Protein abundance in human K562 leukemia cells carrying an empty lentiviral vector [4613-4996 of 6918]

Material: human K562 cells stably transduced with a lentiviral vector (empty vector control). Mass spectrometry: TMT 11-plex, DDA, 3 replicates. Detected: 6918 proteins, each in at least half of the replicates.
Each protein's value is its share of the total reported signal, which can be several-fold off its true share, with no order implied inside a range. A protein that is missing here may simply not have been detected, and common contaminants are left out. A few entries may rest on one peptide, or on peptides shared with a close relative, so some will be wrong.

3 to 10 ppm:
* ABRAXAS1 BRCA1-A complex subunit Abraxas 1
* ACTMAP Actin maturation protease
* ACTR10 Actin-related protein 10
* ACTR1B Beta-centractin
* ACTR5 Actin-related protein 5
* ADAM9 Disintegrin and metalloproteinase domain-containing protein 9
* AFF4 AF4/FMR2 family member 4
* AFG1L AFG1-like ATPase
* ALKBH7 Alpha-ketoglutarate-dependent dioxygenase alkB homolog 7, mitochondrial
* AMFR E3 ubiquitin-protein ligase AMFR
* ANK3 Ankyrin-3
* ANKRD13A Ankyrin repeat domain-containing protein 13A
* ARV1 Protein ARV1
* ASF1B Histone chaperone ASF1B
* ATAD2B ATPase family AAA domain-containing protein 2B
* ATG13 Autophagy-related protein 13
* ATP11C Phospholipid-transporting ATPase IG
* ATP2C1 Calcium-transporting ATPase type 2C member 1
* B3GAT3 Galactosylgalactosylxylosylprotein 3-beta-glucuronosyltransferase 3
* B4GALT1 Beta-1,4-galactosyltransferase 1
* BCKDK Branched-chain alpha-ketoacid dehydrogenase kinase
* BECN1 Beclin-1
* BIRC2 Baculoviral IAP repeat-containing protein 2
* BLOC1S3 Biogenesis of lysosome-related organelles complex 1 subunit 3
* BPHL Serine hydrolase BPHL
* BRI3BP BRI3-binding protein
* BUD13 BUD13 homolog
* C18orf21 UPF0711 protein C18orf21
* C6orf47 Uncharacterized protein C6orf47
* C8orf82 UPF0598 protein C8orf82
* CAMSAP1 Calmodulin-regulated spectrin-associated protein 1
* CASP10 Caspase-10
* CCDC51 Mitochondrial potassium channel
* CCDC9 Coiled-coil domain-containing protein 9
* CCDC97 Coiled-coil domain-containing protein 97
* CCNH Cyclin-H
* CCNL1 Cyclin-L1
* CD55 Complement decay-accelerating factor
* CDC25C M-phase inducer phosphatase 3
* CDC7 Cell division cycle 7-related protein kinase
* CENPK Centromere protein K
* CENPM Centromere protein M
* CENPU Centromere protein U
* CEP135 Centrosomal protein of 135 kDa
* CEP192 Centrosomal protein of 192 kDa
* CETN3 Centrin-3
* CHAC2 Glutathione-specific gamma-glutamylcyclotransferase 2
* CHLSN Protein cholesin
* CHTF18 Chromosome transmission fidelity protein 18 homolog
* CKAP2L Cytoskeleton-associated protein 2-like
* CNST Consortin
* COMMD4 COMM domain-containing protein 4
* CPVL Probable serine carboxypeptidase CPVL
* CRIPT Cysteine-rich PDZ-binding protein
* CRPPA D-ribitol-5-phosphate cytidylyltransferase
* CRTC2 CREB-regulated transcription coactivator 2
* CUSTOS Protein CUSTOS
* CXorf38 Uncharacterized protein CXorf38
* CXXC1 CXXC-type zinc finger protein 1
* CYRIA CYFIP-related Rac1 interactor A
* DCP1B mRNA-decapping enzyme 1B
* DENND4A C-myc promoter-binding protein
* DERA Deoxyribose-phosphate aldolase
* DGAT1 Diacylglycerol O-acyltransferase 1
* DHX33 ATP-dependent RNA helicase DHX33
* DHX34 Probable ATP-dependent RNA helicase DHX34
* DHX35 Probable ATP-dependent RNA helicase DHX35
* DHX57 Putative ATP-dependent RNA helicase DHX57
* DMAC2L ATP synthase subunit s, mitochondrial
* DMXL2 DmX-like protein 2
* DOCK6 Dedicator of cytokinesis protein 6
* DOK3 Docking protein 3
* DROSHA Ribonuclease 3
* DUS1L tRNA-dihydrouridine(16/17) synthase [NAD(P)(+)]-like
* DUSP11 RNA/RNP complex-1-interacting phosphatase
* DVL2 Segment polarity protein dishevelled homolog DVL-2
* DXO Decapping and exoribonuclease protein
* DYM Dymeclin
* ECE1 Endothelin-converting enzyme 1
* EIF1AD Probable RNA-binding protein EIF1AD
* ELAPOR2 Endosome/lysosome-associated apoptosis and autophagy regulator family member 2
* ENGASE Cytosolic endo-beta-N-acetylglucosaminidase
* ERC1 ELKS/Rab6-interacting/CAST family member 1
* ERCC4 DNA repair endonuclease XPF
* ERCC5 DNA excision repair protein ERCC-5
* ESCO2 N-acetyltransferase ESCO2
* FAM117A Protein FAM117A
* FCHO2 F-BAR domain only protein 2
* FEM1B Protein fem-1 homolog B
* FIRRM FIGNL1-interacting regulator of recombination and mitosis
* FKBP1A Peptidyl-prolyl cis-trans isomerase FKBP1A
* FPGS Folylpolyglutamate synthase, mitochondrial
* GAMT Guanidinoacetate N-methyltransferase
* GDPGP1 GDP-D-glucose phosphorylase 1
* GEMIN6 Gem-associated protein 6
* GGA2 ADP-ribosylation factor-binding protein GGA2
* GIT1 ARF GTPase-activating protein GIT1
* GLB1L2 Beta-galactosidase-1-like protein 2
* GNPDA2 Glucosamine-6-phosphate deaminase 2
* GPATCH1 G patch domain-containing protein 1
* GPBP1 Vasculin
* GPR107 Protein GPR107
* GPR108 Protein GPR108
* GPR89A Golgi pH regulator A
* GRK6 G protein-coupled receptor kinase 6
* GTF2A1 Transcription initiation factor IIA subunit 1
* GTSE1 G2 and S phase-expressed protein 1
* GULP1 PTB domain-containing engulfment adapter protein 1
* GYPA Glycophorin-A
* HAUS7 HAUS augmin-like complex subunit 7
* HEATR6 HEAT repeat-containing protein 6
* HECTD1 E3 ubiquitin-protein ligase HECTD1
* HELZ Probable helicase with zinc finger domain
* HIF1AN Hypoxia-inducible factor 1-alpha inhibitor
* HINT3 Adenosine 5'-monophosphoramidase HINT3
* HMBOX1 Homeobox-containing protein 1
* HNRNPA1L3 Heterogeneous nuclear ribonucleoprotein A1-like 3
* HPGD 15-hydroxyprostaglandin dehydrogenase [NAD(+)]
* HRC Sarcoplasmic reticulum histidine-rich calcium-binding protein
* HSD17B8 (3R)-3-hydroxyacyl-CoA dehydrogenase
* HSPA2 Heat shock-related 70 kDa protein 2
* IFRD2 Interferon-related developmental regulator 2
* IFT74 Intraflagellar transport protein 74 homolog
* ILRUN Protein ILRUN
* INF2 Inverted formin-2
* INPP1 Inositol polyphosphate 1-phosphatase
* INTS12 Integrator complex subunit 12
* IQSEC2 IQ motif and SEC7 domain-containing protein 2
* ITM2B Integral membrane protein 2B
* ITPK1 Inositol-tetrakisphosphate 1-kinase
* JADE1 Protein Jade-1
* JMJD1C Probable JmjC domain-containing histone demethylation protein 2C
* JUNB Transcription factor JunB
* KANSL3 KAT8 regulatory NSL complex subunit 3
* KAT2A Histone acetyltransferase KAT2A
* KATNA1 Katanin p60 ATPase-containing subunit A1
* KBTBD2 Kelch repeat and BTB domain-containing protein 2
* KDM1B Lysine-specific histone demethylase 2
* KDM2B Lysine-specific demethylase 2B
* KDM3A Lysine-specific demethylase 3A
* KGD4 Alpha-ketoglutarate dehydrogenase component 4
* KMT2A Histone-lysine N-methyltransferase 2A
* KMT2B Histone-lysine N-methyltransferase 2B
* KSR1 Kinase suppressor of Ras 1
* KXD1 KxDL motif-containing protein 1
* KYAT1 Kynurenine--oxoglutarate transaminase 1
* LATS1 Serine/threonine-protein kinase LATS1
* LETMD1 LETM1 domain-containing protein 1
* LIMD1 LIM domain-containing protein 1
* LIN28A Protein lin-28 homolog A
* LMBR1 Limb region 1 protein homolog
* LMF2 Lipase maturation factor 2
* LONP2 Lon protease homolog 2, peroxisomal
* LZTR1 Leucine-zipper-like transcriptional regulator 1
* LZTS2 Leucine zipper putative tumor suppressor 2
* MAN2A2 Alpha-mannosidase 2x
* MAPKAP1 Target of rapamycin complex 2 subunit MAPKAP1
* MARS2 Methionine--tRNA ligase, mitochondrial
* MASTL Serine/threonine-protein kinase greatwall
* MBD2 Methyl-CpG-binding domain protein 2
* MBD4 Methyl-CpG-binding domain protein 4
* MED10 Mediator of RNA polymerase II transcription subunit 10
* MED27 Mediator of RNA polymerase II transcription subunit 27
* MED6 Mediator of RNA polymerase II transcription subunit 6
* METTL14 N(6)-adenosine-methyltransferase non-catalytic subunit METTL14
* MFAP1 Microfibrillar-associated protein 1
* MFN1 Mitofusin-1
* MICALL1 MICAL-like protein 1
* MICU1 Calcium uptake protein 1, mitochondrial
* MIDEAS Mitotic deacetylase-associated SANT domain protein
* MIEN1 Migration and invasion enhancer 1
* MIER1 Mesoderm induction early response protein 1
* MITF Microphthalmia-associated transcription factor
* MLST8 Target of rapamycin complex subunit LST8
* MLX Max-like protein X
* MOB3A MOB kinase activator 3A
* MPDU1 Mannose-P-dolichol utilization defect 1 protein
* MRM2 rRNA methyltransferase 2, mitochondrial
* MRM3 rRNA methyltransferase 3, mitochondrial
* MRPL30 Large ribosomal subunit protein uL30m
* MRPS14 Small ribosomal subunit protein uS14m
* MSMO1 Methylsterol monooxygenase 1
* MTCL2 Microtubule cross-linking factor 2
* MTF2 Metal-response element-binding transcription factor 2
* MTMR1 Phosphatidylinositol-3-phosphate phosphatase MTMR1
* MTMR12 Myotubularin-related protein 12
* MTMR6 Phosphatidylinositol-3,5-bisphosphate 3-phosphatase MTMR6
* MTRF1L Peptide chain release factor 1-like, mitochondrial
* MTSS2 Protein MTSS 2
* MUL1 Mitochondrial ubiquitin ligase activator of NFKB 1
* MVB12A Multivesicular body subunit 12A
* N4BP1 NEDD4-binding protein 1
* NAA11 N-alpha-acetyltransferase 11
* NAA38 N-alpha-acetyltransferase 38, NatC auxiliary subunit
* NAV1 Neuron navigator 1
* NCAPH2 Condensin-2 complex subunit H2
* NCEH1 Neutral cholesterol ester hydrolase 1
* NCK1 SH2/SH3 adapter protein NCK1
* NCOA4 Nuclear receptor coactivator 4
* NCOR2 Nuclear receptor corepressor 2
* NCR3LG1 Natural cytotoxicity triggering receptor 3 ligand 1
* NDE1 Nuclear distribution protein nudE homolog 1
* NDUFB8 NADH dehydrogenase [ubiquinone] 1 beta subcomplex subunit 8, mitochondrial
* NDUFV3 NADH dehydrogenase [ubiquinone] flavoprotein 3, mitochondrial
* NEK1 Serine/threonine-protein kinase Nek1
* NFATC2 Nuclear factor of activated T-cells, cytoplasmic 2
* NFATC2IP NFATC2-interacting protein
* NFATC3 Nuclear factor of activated T-cells, cytoplasmic 3
* NHSL3 NHS-like protein 3
* NKTR NK-tumor recognition protein
* NMT2 Glycylpeptide N-tetradecanoyltransferase 2
* NOL12 Nucleolar protein 12
* NOL4L Nucleolar protein 4-like
* NOMO2 BOS complex subunit NOMO2
* NRBP2 Nuclear receptor-binding protein 2
* NRDE2 Nuclear exosome regulator NRDE2
* NSD2 Histone-lysine N-methyltransferase NSD2
* NSD3 Histone-lysine N-methyltransferase NSD3
* NSUN6 tRNA (cytosine(72)-C(5))-methyltransferase NSUN6
* NT5DC3 5'-nucleotidase domain-containing protein 3
* NUP42 Nucleoporin NUP42
* OBSL1 Obscurin-like protein 1
* OGFOD2 2-oxoglutarate and iron-dependent oxygenase domain-containing protein 2
* OGFOD3 2-oxoglutarate and iron-dependent oxygenase domain-containing protein 3
* OIP5 Protein Mis18-beta
* OMA1 Metalloendopeptidase OMA1, mitochondrial
* OPTN Optineurin
* OTUD5 OTU domain-containing protein 5
* P4HA2 Prolyl 4-hydroxylase subunit alpha-2
* PABPC4L Polyadenylate-binding protein 4-like
* PACS1 Phosphofurin acidic cluster sorting protein 1
* PAGR1 PAXIP1-associated glutamate-rich protein 1
* PCCB Propionyl-CoA carboxylase beta chain, mitochondrial
* PDCD2 Programmed cell death protein 2
* PDF Peptide deformylase, mitochondrial
* PELO Protein pelota homolog
* PHAX Phosphorylated adapter RNA export protein
* PHF21A PHD finger protein 21A
* PHKA1 Phosphorylase b kinase regulatory subunit alpha, skeletal muscle isoform
* PIAS4 E3 SUMO-protein ligase PIAS4
* PIGG GPI ethanolamine phosphate transferase 2, catalytic subunit
* PIKFYVE 1-phosphatidylinositol 3-phosphate 5-kinase
* PINX1 PIN2/TERF1-interacting telomerase inhibitor 1
* PIPSL Putative PIP5K1A and PSMD4-like protein
* PLEKHA2 Pleckstrin homology domain-containing family A member 2
* PLEKHA5 Pleckstrin homology domain-containing family A member 5
* PLEKHB2 Pleckstrin homology domain-containing family B member 2
* PLXNB2 Plexin-B2
* PMS1 PMS1 protein homolog 1
* PNPLA2 Patatin-like phospholipase domain-containing protein 2
* POLD3 DNA polymerase delta subunit 3
* POLR1F DNA-directed RNA polymerase I subunit RPA43
* PPP1R12C Protein phosphatase 1 regulatory subunit 12C
* PPP6R2 Serine/threonine-protein phosphatase 6 regulatory subunit 2
* PRKD2 Serine/threonine-protein kinase D2
* PRMT7 Protein arginine N-methyltransferase 7
* PRRC2B Protein PRRC2B
* PRSS21 Testisin
* PRTFDC1 Phosphoribosyltransferase domain-containing protein 1
* PSMB10 Proteasome subunit beta type-10
* PTGS1 Prostaglandin G/H synthase 1
* PTRH1 Peptidyl-tRNA hydrolase
* PUS10 tRNA pseudouridine synthase Pus10
* Q6ZSR9 Uncharacterized protein FLJ45252
* R3HDM1 R3H domain-containing protein 1
* RAB22A Ras-related protein Rab-22A
* RAB2B Ras-related protein Rab-2B
* RAB4A Ras-related protein Rab-4A
* RABEP1 Rab GTPase-binding effector protein 1
* RABGEF1 Rab5 GDP/GTP exchange factor
* RASA1 Ras GTPase-activating protein 1
* RASA3 Ras GTPase-activating protein 3
* RASSF5 Ras association domain-containing protein 5
* RBM24 RNA-binding protein 24
* RBM47 RNA-binding protein 47
* RETSAT All-trans-retinol 13,14-reductase
* RNF220 E3 ubiquitin-protein ligase RNF220
* ROMO1 Reactive oxygen species modulator 1
* RP9 Retinitis pigmentosa 9 protein
* RPS6KC1 Ribosomal protein S6 kinase delta-1
* RTN4IP1 NAD(P)H oxidoreductase RTN4IP1, mitochondrial
* RXRB Retinoic acid receptor RXR-beta
* RYBP RING1 and YY1-binding protein
* SAPCD2 Suppressor APC domain-containing protein 2
* SCO2 Protein SCO2 homolog, mitochondrial
* SCPEP1 Retinoid-inducible serine carboxypeptidase
* SDHAF3 Succinate dehydrogenase assembly factor 3, mitochondrial
* SEC11C Signal peptidase complex catalytic subunit SEC11C
* SELENOK Selenoprotein K
* SEPSECS O-phosphoseryl-tRNA(Sec) selenium transferase
* SESN2 Sestrin-2
* SGO1 Shugoshin 1
* SGTB Small glutamine-rich tetratricopeptide repeat-containing protein beta
* SLC12A4 Solute carrier family 12 member 4
* SLC30A1 Proton-coupled zinc antiporter SLC30A1
* SLC33A1 Acetyl-coenzyme A transporter 1
* SLC35F2 Solute carrier family 35 member F2
* SLC67A1 Solute carrier family 67 member A1
* SLC7A6 Y+L amino acid transporter 2
* SLMAP Sarcolemmal membrane-associated protein
* SMG7 Nonsense-mediated mRNA decay factor SMG7
* SNRNP27 U4/U6.U5 small nuclear ribonucleoprotein 27 kDa protein
* SNRNP35 U11/U12 small nuclear ribonucleoprotein 35 kDa protein
* SPAG7 Sperm-associated antigen 7
* SPG7 Mitochondrial inner membrane m-AAA protease component paraplegin
* SPI1 Transcription factor PU.1
* SPNS1 Protein spinster homolog 1
* SPOUT1 28S rRNA (uridine-N(3))-methyltransferase
* SPRYD7 SPRY domain-containing protein 7
* SRA1 Steroid receptor RNA activator 1
* SRXN1 Sulfiredoxin-1
* STAG1 Cohesin subunit SA-1
* STK3 Serine/threonine-protein kinase 3
* STK38L Serine/threonine-protein kinase 38-like
* STX6 Syntaxin-6
* STXBP4 Syntaxin-binding protein 4
* SURF1 Surfeit locus protein 1
* SWAP70 Switch-associated protein 70
* SYNJ1 Synaptojanin-1
* SYNRG Synergin gamma
* SYTL4 Synaptotagmin-like protein 4
* SYVN1 E3 ubiquitin-protein ligase synoviolin
* TAF4 Transcription initiation factor TFIID subunit 4
* TARS3 Threonine--tRNA ligase 2, cytoplasmic
* TASOR2 Protein TASOR 2
* TATDN3 Deoxyribonuclease TATDN3
* TAX1BP1 Tax1-binding protein 1
* TBC1D17 TBC1 domain family member 17
* TBC1D22A TBC1 domain family member 22A
* TEC Tyrosine-protein kinase Tec
* TIMM22 Mitochondrial import inner membrane translocase subunit Tim22
* TIPIN TIMELESS-interacting protein
* TLK2 Serine/threonine-protein kinase tousled-like 2
* TMEM192 Transmembrane protein 192
* TMEM208 Transmembrane protein 208
* TMEM230 Transmembrane protein 230
* TMEM68 DGAT1/2-independent enzyme synthesizing storage lipids
* TMTC3 Protein O-mannosyl-transferase TMTC3
* TOM1 Target of Myb1 membrane trafficking protein
* TRAF4 TNF receptor-associated factor 4
* TRAF6 TNF receptor-associated factor 6
* TRAPPC6A Trafficking protein particle complex subunit 6A
* TRIM59 Tripartite motif-containing protein 59
* TRMT11 tRNA (guanine(10)-N(2))-methyltransferase TRMT11
* TROAP Tastin
* TRUB1 Pseudouridylate synthase TRUB1
* TTC38 Tetratricopeptide repeat protein 38
* TTC7B Tetratricopeptide repeat protein 7B
* TTL Tubulin--tyrosine ligase
* TTLL4 Tubulin monoglutamylase TTLL4
* TYK2 Non-receptor tyrosine-protein kinase TYK2
* UBE2D1 Ubiquitin-conjugating enzyme E2 D1
* UGGT2 UDP-glucose:glycoprotein glucosyltransferase 2
* UIMC1 BRCA1-A complex subunit RAP80
* ULK3 Serine/threonine-protein kinase ULK3
* UNC119B Protein unc-119 homolog B
* USP20 Ubiquitin carboxyl-terminal hydrolase 20
* USP38 Ubiquitin carboxyl-terminal hydrolase 38
* USP4 Ubiquitin carboxyl-terminal hydrolase 4
* USP42 Ubiquitin carboxyl-terminal hydrolase 42
* VPS13D Intermembrane lipid transfer protein VPS13D
* VPS26C Vacuolar protein sorting-associated protein 26C
* VPS37A Vacuolar protein sorting-associated protein 37A
* VWDE von Willebrand factor D and EGF domain-containing protein
* WDR55 WD repeat-containing protein 55
* WDR62 WD repeat-containing protein 62
* WDTC1 WD and tetratricopeptide repeats protein 1
* XPR1 Solute carrier family 53 member 1
* YBX3 Y-box-binding protein 3
* YIF1B Protein YIF1B
* ZBED1 E3 SUMO-protein ligase ZBED1
* ZBTB33 Transcriptional regulator Kaiso
* ZBTB7B Zinc finger and BTB domain-containing protein 7B
* ZCRB1 Zinc finger CCHC-type and RNA-binding motif-containing protein 1
* ZEB2 Zinc finger E-box-binding homeobox 2
* ZFYVE1 Zinc finger FYVE domain-containing protein 1
* ZFYVE16 Zinc finger FYVE domain-containing protein 16
* ZHX1 Zinc fingers and homeoboxes protein 1
* ZMYM1 Zinc finger MYM-type protein 1
* ZNF106 Zinc finger protein 106
* ZNF280C Zinc finger protein 280C
* ZNF281 Zinc finger protein 281
* ZNF384 Zinc finger protein 384
* ZNFX1 NFX1-type zinc finger-containing protein 1